Saccharomyces cerevisiae STO1 – Nuclear cap-binding protein complex subunit 1 [P34160]

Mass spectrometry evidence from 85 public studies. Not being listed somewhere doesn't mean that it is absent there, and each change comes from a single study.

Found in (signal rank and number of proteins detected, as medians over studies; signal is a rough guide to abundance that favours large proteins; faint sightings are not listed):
  meiotic cells; #730 of 2600 (1 study)
  cultured cells; #810 of 3000 (78 studies, middle half 660 to 960)
  colonies; #1400 of 2500 (1 study)

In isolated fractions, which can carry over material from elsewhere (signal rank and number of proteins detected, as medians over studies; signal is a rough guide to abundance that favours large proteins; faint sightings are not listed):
  cultured cells, nucleus; #510 of 3400 (1 study)
  cultured cells, chromatin; #650 of 4300 (2 studies, 570 to 730)
  cultured cells, soluble fraction; #590 of 2700 (1 study)
  cultured cells, insoluble fraction; #940 of 3200 (1 study)

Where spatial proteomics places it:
  nucleus; yeast cells

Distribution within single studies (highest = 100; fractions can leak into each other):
  fractions of cultured cells: whole 100, crude membranes 35, carbonate-washed membranes 11, ER membranes, Rtn1 immunoisolation 9
  fractions of cultured cells: cytosol 100, 1,000 g pellet 78, 78,000 g pellet 64, 24,000 g pellet 58, down to 6,000 g pellet 46

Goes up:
  12 °C vs 30 °C, in Saccharomyces cerevisiae bioethanol strain Ethanol Red grown in anaerobic glucose-limited chemostats: 2.4-fold (n=3)
  10 h vs 0 h in sporulation medium, in diploid SK1 budding yeast cells: 1.9-fold (n=3)

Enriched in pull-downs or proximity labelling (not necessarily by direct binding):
  Pab1-TAP pull-down vs total extract, in TAP-tag purifications from Saccharomyces cerevisiae cells vs total protein extract of Saccharomyces cerevisiae cells: 42-fold (n=3)
  FLAG-tagged Jlp2 pull-down vs HA-tagged Jlp2 control, in anti-FLAG pull-downs from Saccharomyces cerevisiae cells: 12-fold (n=4)

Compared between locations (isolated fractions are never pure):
  pellet vs supernatant fraction, unstressed, in high-speed sedimentation fractions of cross-linked lysate of Saccharomyces cerevisiae cells expressing Myc-tagged Tpk3: 1.5-fold higher (n=3)
  Elo3-isolated ER membranes vs whole cell lysate, in Saccharomyces cerevisiae cells expressing Elo3 bait grown in SCD complete medium: 2-fold lower (n=3)
  Rtn1-isolated ER membranes vs whole cell lysate, in Saccharomyces cerevisiae cells expressing Rtn1 bait grown in SCD complete medium: 2.6-fold lower (n=3)